== romo1 Reactive oxygen species modulator 1 in Danio rerio [Q6NYD1] ==

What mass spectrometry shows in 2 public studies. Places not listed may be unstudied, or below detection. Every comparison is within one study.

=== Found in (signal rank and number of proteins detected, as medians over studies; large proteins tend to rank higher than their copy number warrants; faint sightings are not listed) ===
- ventricle — rank 1300 of 5000 (1 study)
- atrium — rank 1500 of 5300 (1 study)
- PAC2 cells — rank 4200 of 6400 (1 study)